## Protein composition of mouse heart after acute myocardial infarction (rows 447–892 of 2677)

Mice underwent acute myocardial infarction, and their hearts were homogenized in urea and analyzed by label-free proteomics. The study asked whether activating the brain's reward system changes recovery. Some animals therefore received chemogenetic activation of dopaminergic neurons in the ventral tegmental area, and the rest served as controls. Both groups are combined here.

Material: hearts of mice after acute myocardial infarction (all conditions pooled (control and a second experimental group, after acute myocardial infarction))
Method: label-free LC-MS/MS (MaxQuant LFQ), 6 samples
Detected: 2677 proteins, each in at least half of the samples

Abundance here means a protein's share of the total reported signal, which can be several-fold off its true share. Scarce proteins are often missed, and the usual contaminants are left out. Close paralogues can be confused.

gene_name	name	share (ppm)
Apoa2	Apolipoprotein A-II	170
Rpl4	Large ribosomal subunit protein uL4	170
Fbln2	Fibulin-2	170
Cct7	T-complex protein 1 subunit eta	170
S100a6	Protein S100-A6	170
Neb	SH3 domain-containing protein	160
Dpysl2	Dihydropyrimidinase-related protein 2	160
Cct6a	T-complex protein 1 subunit zeta	160
Acad9	Complex I assembly factor ACAD9, mitochondrial	160
Esd	S-formylglutathione hydrolase	160
Cct5	T-complex protein 1 subunit epsilon	160
Bckdha	2-oxoisovalerate dehydrogenase subunit alpha, mitochondrial	160
Apoc3	Apolipoprotein C-III	160
Mmut	Methylmalonyl-CoA mutase, mitochondrial	160
Pcbp1	Poly(rC)-binding protein 1	160
Hsp90aa1	Heat shock protein HSP 90-alpha	160
Itih2	Inter-alpha-trypsin inhibitor heavy chain H2	160
Arg1	Arginase-1	150
Tnc	Tenascin	150
Park7	Parkinson disease protein 7 homolog	150
Ndufa3	NADH dehydrogenase [ubiquinone] 1 alpha subcomplex subunit 3	150
Cct2	T-complex protein 1 subunit beta	150
Fam162a	Protein FAM162A	150
Cct8	T-complex protein 1 subunit theta	150
Prdx6	Peroxiredoxin-6	150
Gnai2	Guanine nucleotide-binding protein G(i) subunit alpha-2	150
Rplp2	Large ribosomal subunit protein P2	150
Map4	Microtubule-associated protein 4	150
Cct3	T-complex protein 1 subunit gamma	150
Slc4a1	Band 3 anion transport protein	150
Rplp0	Large ribosomal subunit protein uL10	140
Ncl	Nucleolin	140
Rtn4	Reticulon-4	140
Rhoa	Transforming protein RhoA	140
Hspa4	Heat shock 70 kDa protein 4	140
Hhatl	Protein-cysteine N-palmitoyltransferase HHAT-like protein	140
Akr1b10	Aldo-keto reductase family 1, member B10 (aldose reductase)	140
Rps6	Small ribosomal subunit protein eS6	140
Rpl3	Large ribosomal subunit protein uL3	140
Capza2	F-actin-capping protein subunit alpha-2	140
Pebp1	Phosphatidylethanolamine-binding protein 1	140
Rpl13	Large ribosomal subunit protein eL13	140
Ran	GTP-binding nuclear protein Ran	140
Pdk2	[Pyruvate dehydrogenase (acetyl-transferring)] kinase isozyme 2, mitochondrial	140
Tcp1	T-complex protein 1 subunit alpha	140
Rps11	Small ribosomal subunit protein uS17	140
Ctsd	Cathepsin D	140
Maob	Amine oxidase [flavin-containing] B	140
Ak3	GTP:AMP phosphotransferase AK3, mitochondrial	130
Bckdhb	2-oxoisovalerate dehydrogenase subunit beta, mitochondrial	130
Ctsb	Cathepsin B	130
Rpl8	Large ribosomal subunit protein uL2	130
Rpl7	Large ribosomal subunit protein uL30	130
Rrbp1	Ribosome-binding protein 1	130
Hint2	Adenosine 5'-monophosphoramidase HINT2	130
Serpinc1	Antithrombin-III	130
F10	Coagulation factor X	130
Iqgap1	Ras GTPase-activating-like protein IQGAP1	130
Ltf	Lactotransferrin	130
Cavin2	Caveolae-associated protein 2	130
Ehd1	EH domain-containing protein 1	130
Gnb2	Guanine nucleotide-binding protein G(I)/G(S)/G(T) subunit beta-2	130
Ces1d	Carboxylesterase 1D	130
C1qbp	Complement component 1 Q subcomponent-binding protein, mitochondrial	130
Npm1	Nucleophosmin	130
Itgb1	Integrin beta-1	130
S100a11	Protein S100-A11	130
H2-Q10	H-2 class I histocompatibility antigen, Q10 alpha chain	130
Afg3l2	Mitochondrial inner membrane m-AAA protease component AFG3L2	130
Arf1/Arf3/Arf2	ADP-ribosylation factor 1	130
Rap1b	Ras-related protein Rap-1b	130
Gm4788	Predicted gene 4788	130
Aldh5a1	Succinate-semialdehyde dehydrogenase, mitochondrial	130
Rpl10/Rpl10l	Large ribosomal subunit protein uL16	130
Pln	Phospholamban	120
Rplp1	Large ribosomal subunit protein P1	120
Rps15	Small ribosomal subunit protein uS19	120
Rps14	Small ribosomal subunit protein uS11	120
Sorbs1	Sorbin and SH3 domain-containing protein 1	120
Eif5a/Eif5a2	Eukaryotic translation initiation factor 5A-1	120
Lmnb1	Lamin-B1	120
Rps10	Small ribosomal subunit protein eS10	120
Dnm1l	Dynamin-1-like protein	120
Rps7	Small ribosomal subunit protein eS7	120
Coq10a	Polyketide_cyc domain-containing protein	120
H1-0	Histone H1.0	120
Rpl11	Large ribosomal subunit protein uL5	120
Col15a1	Collagen alpha-1(XV) chain	120
Flnb	Filamin-B	120
Eprs1	Bifunctional glutamate/proline--tRNA ligase	120
Ddx3x/D1Pas1	ATP-dependent RNA helicase DDX3X	120
Coq6	Ubiquinone biosynthesis monooxygenase COQ6, mitochondrial	120
Ak2	Adenylate kinase 2, mitochondrial	120
Mgst3	Glutathione S-transferase 3, mitochondrial	120
Capzb	F-actin-capping protein subunit beta	120
Gja1	Gap junction alpha-1 protein	120
Rab1a	Ras-related protein Rab-1A	120
Agl	Amylo-1,6-glucosidase, 4-alpha-glucanotransferase	120
Me3	NADP-dependent malic enzyme, mitochondrial	120
Hnrnpa1	Heterogeneous nuclear ribonucleoprotein A1	120
Rpn1	Dolichyl-diphosphooligosaccharide--protein glycosyltransferase subunit 1	110
Pgam1	Phosphoglycerate mutase 1	110
Hsd17b8	(3R)-3-hydroxyacyl-CoA dehydrogenase	110
Myl12b	Myosin regulatory light chain 12B	110
Lama4	Laminin subunit alpha-4	110
Coro1a	Coronin-1A	110
Col4a2	Collagen alpha-2(IV) chain	110
Hmgn2	Non-histone chromosomal protein HMG-17	110
Ppib	Peptidyl-prolyl cis-trans isomerase B	110
Dpysl3	Dihydropyrimidinase-related protein 3	110
Actr3	Actin-related protein 3	110
Hnrnpm	Heterogeneous nuclear ribonucleoprotein M	110
Dnaja2	DnaJ homolog subfamily A member 2	110
H1-5	Histone H1.5	110
Calu	Calumenin	110
Sdhd	Succinate dehydrogenase [ubiquinone] cytochrome b small subunit, mitochondrial	110
Cdc42	Cell division control protein 42 homolog	110
Gstp1/Gstp2	Glutathione S-transferase P 1	110
Serbp1	SERPINE1 mRNA-binding protein 1	110
Pdlim1	PDZ and LIM domain protein 1	110
Selenbp1/Selenbp2	Methanethiol oxidase	110
Rps19	Small ribosomal subunit protein eS19	110
Coq3	Ubiquinone biosynthesis O-methyltransferase, mitochondrial	110
Ugp2	UTP--glucose-1-phosphate uridylyltransferase	110
Myo1c	Unconventional myosin-Ic	110
Rpl5	Large ribosomal subunit protein uL18	110
Tubb5	Tubulin beta-5 chain	110
Selenop	Selenoprotein P	110
Taldo1	Transaldolase	110
Rab11b/Rab11a	Ras-related protein Rab-11B	110
Acad8	Isobutyryl-CoA dehydrogenase, mitochondrial	100
Stip1	Stress-induced-phosphoprotein 1	100
Pmpca	Mitochondrial-processing peptidase subunit alpha	100
Dglucy	D-glutamate cyclase, mitochondrial	100
Cox7a2	Cytochrome c oxidase subunit 7A2, mitochondrial	100
Tln2	Talin-2	100
Sgca	Alpha-sarcoglycan	100
Ecm1	Extracellular matrix protein 1	100
Lap3	Cytosol aminopeptidase	100
Crip1	Cysteine-rich protein 1	100
Snd1	Staphylococcal nuclease domain-containing protein 1	100
Apoo	MICOS complex subunit Mic26	99
Rps13	Small ribosomal subunit protein uS15	99
Grpel1	GrpE protein homolog 1, mitochondrial	98
Tns1	Tensin-1	98
Rpl12	Large ribosomal subunit protein uL11	98
Rps12	Small ribosomal subunit protein eS12	98
Cdh13	Cadherin-13	98
Orm1	Alpha-1-acid glycoprotein 1	97
Abhd14b	Putative protein-lysine deacylase ABHD14B	97
Dnaja3	DnaJ homolog subfamily A member 3, mitochondrial	97
Pacsin2	Protein kinase C and casein kinase substrate in neurons protein 2	97
Psmd2	26S proteasome non-ATPase regulatory subunit 2	97
Rpl30	Large ribosomal subunit protein eL30	96
Rpl18	Large ribosomal subunit protein eL18	96
Rpl15	Large ribosomal subunit protein eL15	95
Eef1d	Elongation factor 1-delta	95
Hnrnpf	Heterogeneous nuclear ribonucleoprotein F	95
Mlycd	Malonyl-CoA decarboxylase, mitochondrial	94
Cct4	T-complex protein 1 subunit delta	94
Tubb2b	Tubulin beta-2B chain	94
Spta1	Spectrin alpha chain, erythrocytic 1	93
Ptpn11	Tyrosine-protein phosphatase non-receptor type 11	93
Rnh1	Ribonuclease inhibitor	93
Rps9	Small ribosomal subunit protein uS4	93
Dars1	Aspartate--tRNA ligase, cytoplasmic	93
Pgd	6-phosphogluconate dehydrogenase, decarboxylating	93
Kpnb1	Importin subunit beta-1	92
H1-4	Histone H1.4	91
S100a4	Protein S100-A4	91
Pabpc1	Polyadenylate-binding protein 1	90
Tomm40	Mitochondrial import receptor subunit TOM40 homolog	90
Mtnd1	NADH-ubiquinone oxidoreductase chain 1	90
Dbi	Acyl-CoA-binding protein	90
Isoc2a	Isochorismatase domain-containing protein 2A	89
Arhgdib	Rho GDP-dissociation inhibitor 2	89
Pdcd6ip	Programmed cell death 6-interacting protein	89
Rpl27	Large ribosomal subunit protein eL27	88
Tsfm	Elongation factor Ts, mitochondrial	88
Sfpq	Splicing factor, proline- and glutamine-rich	88
Arpc1b	Actin-related protein 2/3 complex subunit 1B	87
Jph2	Junctophilin-2	87
Mif	Macrophage migration inhibitory factor	87
Ighg2b	Immunoglobulin heavy constant gamma 2B	87
Arpc2	Actin-related protein 2/3 complex subunit 2	87
Ethe1	Persulfide dioxygenase ETHE1, mitochondrial	87
Mvp	Major vault protein	86
Ddx5	Probable ATP-dependent RNA helicase DDX5	86
Postn	Periostin	86
Hnrnpl	Heterogeneous nuclear ribonucleoprotein L	86
Pdia6	Protein disulfide-isomerase A6	86
Blvrb	Flavin reductase (NADPH)	85
Emilin1	EMILIN-1	85
Rps26	Small ribosomal subunit protein eS26	85
Vapa	Vesicle-associated membrane protein-associated protein A	85
Rpl17	Large ribosomal subunit protein uL22	85
Hmgb2	High mobility group protein B2	84
Coq5	2-methoxy-6-polyprenyl-1,4-benzoquinol methylase, mitochondrial	84
Synpo2l	Synaptopodin 2-like protein	84
S100a1	Protein S100-A1	84
Thop1	Thimet oligopeptidase	84
Slirp	SRA stem-loop-interacting RNA-binding protein, mitochondrial	83
Cbr4	3-oxoacyl-[acyl-carrier-protein] reductase	83
Anxa7	Annexin A7	83
Plin3	Perilipin-3	83
Ganab	Neutral alpha-glucosidase AB	83
Gpx4	Phospholipid hydroperoxide glutathione peroxidase GPX4	83
Gpx3	Glutathione peroxidase 3	83
Col1a2	Collagen alpha-2(I) chain	82
Sptb	Spectrin beta chain, erythrocytic	82
Rps18	Small ribosomal subunit protein uS13	82
Ak4	Adenylate kinase 4, mitochondrial	82
Rbm3	RNA-binding protein 3	82
Rtn4ip1	NAD(P)H oxidoreductase RTN4IP1, mitochondrial	81
Txn	Thioredoxin	81
Txnrd2	Thioredoxin reductase 2, mitochondrial	80
Trdn	Triadin	80
Lpl	Lipoprotein lipase	80
Camk2d	Calcium/calmodulin-dependent protein kinase type II subunit delta	80
Cdh2	Cadherin-2	80
Adss1	Adenylosuccinate synthetase isozyme 1	80
Gfm1	Elongation factor G, mitochondrial	79
Cavin4	Caveolae-associated protein 4	79
Plin4	Perilipin-4	79
Acsf2	Medium-chain acyl-CoA ligase ACSF2, mitochondrial	79
Hint1	Adenosine 5'-monophosphoramidase HINT1	79
Fermt2	Fermitin family homolog 2	79
Rpl23	Large ribosomal subunit protein uL14	78
Nfs1	Cysteine desulfurase	78
Taco1	Translational activator of cytochrome c oxidase 1	78
Timm44	Mitochondrial import inner membrane translocase subunit TIM44	78
Cops5	COP9 signalosome complex subunit 5	78
Pdia4	Protein disulfide-isomerase A4	78
Rab7a	Ras-related protein Rab-7a	78
Rpl26	Large ribosomal subunit protein uL24	78
Slmap	Sarcolemmal membrane-associated protein	77
Mylk3	Myosin light chain kinase 3	76
Rpl23a	Large ribosomal subunit protein uL23	76
Akr7a2	Aflatoxin B1 aldehyde reductase member 2	76
Rpl19	Large ribosomal subunit protein eL19	76
Lims1	LIM and senescent cell antigen-like-containing domain protein 1	76
Vps35	Vacuolar protein sorting-associated protein 35	75
Slc8a1	Sodium/calcium exchanger 1	75
Tmem143	Transmembrane protein 143	75
Tuba1b	Tubulin alpha-1B chain	75
Rpl14	Large ribosomal subunit protein eL14	75
Rpl21	Large ribosomal subunit protein eL21	75
Ppp2ca	Serine/threonine-protein phosphatase 2A catalytic subunit alpha isoform	75
Hmgcl	Hydroxymethylglutaryl-CoA lyase, mitochondrial	75
Speg	Striated muscle-specific serine/threonine-protein kinase	75
Ilk	Scaffold protein ILK	75
Ptges2	Prostaglandin E synthase 2	75
P03987	Ig gamma-3 chain C region	75
Dstn	Destrin	74
Rpl18a	Large ribosomal subunit protein eL20	74
mt-Nd2	NADH-ubiquinone oxidoreductase chain 2	74
Anxa3	Annexin A3	73
Rpl10a	Large ribosomal subunit protein uL1	73
Bphl	Serine hydrolase BPHL	73
Gcdh	Glutaryl-CoA dehydrogenase, mitochondrial	73
Psmd1	26S proteasome non-ATPase regulatory subunit 1	73
Mt-Cyb	Cytochrome b	72
Ces1c	Carboxylesterase 1C	72
Atad3a	ATPase family AAA domain-containing protein 3A	72
Sdr39u1	Epimerase family protein SDR39U1	72
Ambp	Protein AMBP	72
Micos10	MICOS complex subunit Mic10	72
Ptma	Prothymosin alpha	72
Gstm2	Glutathione S-transferase Mu 2	72
Ndufb2	NADH dehydrogenase [ubiquinone] 1 beta subcomplex subunit 2, mitochondrial	72
Bgn	Biglycan	72
Rpl32	Large ribosomal subunit protein eL32	71
Coq7	NADPH-dependent 3-demethoxyubiquinone 3-hydroxylase, mitochondrial	71
Adipoq	Adiponectin	71
Cyb5r3	NADH-cytochrome b5 reductase 3	71
Pitrm1	Presequence protease, mitochondrial	71
Tcap	Telethonin	71
Pnp	Purine nucleoside phosphorylase	71
C5	Complement C5	71
Actr1b	Beta-centractin	70
Col4a1	Collagen alpha-1(IV) chain	70
Mtfp1	Mitochondrial fission process protein 1	70
Cisd3	CDGSH iron-sulfur domain-containing protein 3, mitochondrial	70
Fech	Ferrochelatase, mitochondrial	69
Pfkl	ATP-dependent 6-phosphofructokinase, liver type	69
Rac1/Rac3	Ras-related C3 botulinum toxin substrate 1	69
Prxl2b	Prostamide/prostaglandin F synthase	69
Cfb	Complement factor B	69
Rps17	Small ribosomal subunit protein eS17	69
Clic1	Chloride intracellular channel protein 1	69
Pdk1	[Pyruvate dehydrogenase (acetyl-transferring)] kinase isozyme 1, mitochondrial	68
Sirt5	NAD-dependent protein deacylase sirtuin-5, mitochondrial	68
Fkbp1a	Peptidyl-prolyl cis-trans isomerase FKBP1A	68
Bcl2l13	Bcl-2-like protein 13	68
Psmc5	26S proteasome regulatory subunit 8	68
Reep5	Receptor expression-enhancing protein 5	67
Rpn2	Dolichyl-diphosphooligosaccharide--protein glycosyltransferase subunit 2	67
Capn2	Calpain-2 catalytic subunit	67
Hsd17b4	Peroxisomal multifunctional enzyme type 2	67
Kif5b	Kinesin-1 heavy chain	67
Atp1a2	Sodium/potassium-transporting ATPase subunit alpha-2	67
Rps20	Small ribosomal subunit protein uS10	67
Hspb8	Heat shock protein beta-8	67
Pc	Pyruvate carboxylase, mitochondrial	66
Grn	Progranulin	66
Slc16a1	Monocarboxylate transporter 1	66
Adprhl1	Inactive ADP-ribosyltransferase ARH2	66
Sh3bgrl3	SH3 domain-binding glutamic acid-rich-like protein 3	65
Mfap5	Microfibrillar-associated protein 5	65
B2m	Beta-2-microglobulin	65
Serpinb6	Serpin B6	65
Msrb2	Methionine-R-sulfoxide reductase B2, mitochondrial	65
Psmc4	26S proteasome regulatory subunit 6B	64
Rps5	Small ribosomal subunit protein uS7	64
Mpo	Myeloperoxidase	64
Psme1	Proteasome activator complex subunit 1	64
Cyb5b	Cytochrome b5 type B	64
Pdpr	Pyruvate dehydrogenase phosphatase regulatory subunit, mitochondrial	64
Nceh1	Neutral cholesterol ester hydrolase 1	64
Rps23	Small ribosomal subunit protein uS12	64
Atp5if1	ATPase inhibitor, mitochondrial	64
Eef1b	Elongation factor 1-beta	64
Acot9/Acot10	Acyl-coenzyme A thioesterase 9, mitochondrial	64
Actr2	Actin-related protein 2	64
Tmsb10	Thymosin beta-10	64
Hnrnpab	Heterogeneous nuclear ribonucleoprotein A/B	63
S100a10	Protein S100-A10	63
Copa	Coatomer subunit alpha	63
Anxa11	Annexin A11	63
Pfkp	ATP-dependent 6-phosphofructokinase, platelet type	62
Ywhab	14-3-3 protein beta/alpha	62
Gpx1	Glutathione peroxidase 1	62
Cpb2	Carboxypeptidase B2	62
Cse1l	Exportin-2	62
Smc1a	Structural maintenance of chromosomes protein 1A	61
Atad1	Outer mitochondrial transmembrane helix translocase	61
Prkar1a	cAMP-dependent protein kinase type I-alpha regulatory subunit	61
Sgpl1	Sphingosine-1-phosphate lyase 1	61
Clic4	Chloride intracellular channel protein 4	61
Cotl1	Coactosin-like protein	61
Rpl27a	Large ribosomal subunit protein uL15	61
Fetub	Fetuin-B	61
Aldh1b1	Aldehyde dehydrogenase X, mitochondrial	61
Cfi	Complement factor I	61
Ptgr3	Prostaglandin reductase-3	60
Rpl37a	Large ribosomal subunit protein eL43	60
Cndp2	Cytosolic non-specific dipeptidase	60
Ca1	Carbonic anhydrase 1	60
Igkv6-23	Ig-like domain-containing protein	60
Thbs1	Thrombospondin-1	60
Prg4	Proteoglycan 4	59
Rpl9	Large ribosomal subunit protein uL6	59
Syncrip	Heterogeneous nuclear ribonucleoprotein Q	59
Cttn	Src substrate cortactin	59
Cfl2	Cofilin-2	59
Hnrnpd	Heterogeneous nuclear ribonucleoprotein D0	59
Rpl35a	Large ribosomal subunit protein eL33	59
Eif3a	Eukaryotic translation initiation factor 3 subunit A	59
Kyat3	Kynurenine--oxoglutarate transaminase 3	59
Cyb5a	Cytochrome b5	59
Pcbp2	Poly(rC)-binding protein 2	58
Psma7	Proteasome subunit alpha type-7	58
Glod4	Glyoxalase domain-containing protein 4	57
Gda	Guanine deaminase	57
Lypla1	Acyl-protein thioesterase 1	57
Dag1	Dystroglycan 1	57
Pafah1b1	Platelet-activating factor acetylhydrolase IB subunit beta	57
Gyg1	Glycogenin-1	57
Fahd2a	Oxaloacetate tautomerase Fahd2a, mitochondrial	56
Vwf	von Willebrand factor	56
Dysf	Dysferlin	56
Tmed10	Transmembrane emp24 domain-containing protein 10	56
Rtn2	Reticulon-2	56
Oxnad1	Oxidoreductase NAD-binding domain-containing protein 1	56
Nid2	Nidogen-2	56
Dnpep	Aspartyl aminopeptidase	56
Lta4h	Leukotriene A-4 hydrolase	56
Spr	Sepiapterin reductase	56
Rpl24	Large ribosomal subunit protein eL24	56
Afg1l	AFG1-like ATPase	55
Shmt2	Serine hydroxymethyltransferase, mitochondrial	55
Ckb	Creatine kinase B-type	55
Itga7	Integrin alpha-7	54
Cox20	Cytochrome c oxidase assembly protein COX20, mitochondrial	54
Tgfbi	Transforming growth factor-beta-induced protein ig-h3	54
Hccs	Holocytochrome c-type synthase	54
Abcb8	Mitochondrial potassium channel ATP-binding subunit	54
Ddx39b	Spliceosome RNA helicase Ddx39b	54
Igha	Ig alpha chain C region	53
Ywhah	14-3-3 protein eta	53
Ddx1	ATP-dependent RNA helicase DDX1	53
Ank2	Ankyrin-2	52
Ktn1	Kinectin	52
Pakap	PALM2-AKAP2 fusion protein	52
Paics	Bifunctional phosphoribosylaminoimidazole carboxylase/phosphoribosylaminoimidazole succinocarboxamide synthetase	52
Pdk4	[Pyruvate dehydrogenase (acetyl-transferring)] kinase isozyme 4, mitochondrial	52
Psmc2	26S proteasome regulatory subunit 7	52
Psma1	Proteasome subunit alpha type-1	52
Hnrnph1	Heterogeneous nuclear ribonucleoprotein H	52
Lgals3	Galectin-3	52
Rpl31	Large ribosomal subunit protein eL31	52
Naxe	NAD(P)H-hydrate epimerase	52
Slc25a42	Mitochondrial coenzyme A transporter SLC25A42	52
Ywhaq	14-3-3 protein theta	52
Rps27	Small ribosomal subunit protein eS27	51
Fabp5	Fatty acid-binding protein 5	51
Acox1	Peroxisomal acyl-coenzyme A oxidase 1	51
Rpl22	Large ribosomal subunit protein eL22	51
Hdlbp	Vigilin	51
Psma4	Proteasome subunit alpha type-4	50
H2az2/H2az1	Histone H2A.V	50
Psmd11	26S proteasome non-ATPase regulatory subunit 11	50
Rpl28	Large ribosomal subunit protein eL28	50
Klhl41	Kelch-like protein 41	50
Capg	Macrophage-capping protein	50
Psmc1	26S proteasome regulatory subunit 4	50
Fscn1	Fascin	50
Rpl3l	Large ribosomal subunit protein uL3-like	50
Abhd11	sn-1-specific diacylglycerol lipase ABHD11	49
Arpc4	Actin-related protein 2/3 complex subunit 4	49
Ybx1	Y-box-binding protein 1	49
Lama5	Laminin subunit alpha-5	49
Lrg1	LRRCT domain-containing protein	48
Psmc3	26S proteasome regulatory subunit 6A	48
Rbp1	Retinol-binding protein 1	48
H1-1	Histone H1.1	48
Anxa4	Annexin A4	47
Tpm2	Tropomyosin beta chain	47
Rpl34	Large ribosomal subunit protein eL34	47
Timm9	Mitochondrial import inner membrane translocase subunit Tim9	47
Hyou1	Hypoxia up-regulated protein 1	47
Rtcb	RNA-splicing ligase RtcB homolog	47
MGI:1925941	UPF0598 protein C8orf82 homolog	47
Scp2	Sterol carrier protein 2	47
Vapb	Vesicle-associated membrane protein-associated protein B	46
Atic	Bifunctional purine biosynthesis protein ATIC	46
Pmpcb	Mitochondrial-processing peptidase subunit beta	46
St13	Hsc70-interacting protein	46
Serping1	Plasma protease C1 inhibitor	46
Eif4g1	Eukaryotic translation initiation factor 4 gamma 1	46
Glrx5	Glutaredoxin-related protein 5, mitochondrial	46
Dctn1	Dynactin subunit 1	46
Dhx9	ATP-dependent RNA helicase A	46
L2hgdh	L-2-hydroxyglutarate dehydrogenase, mitochondrial	45
Matr3	Matrin-3	45
Pabpc4	Polyadenylate-binding protein	45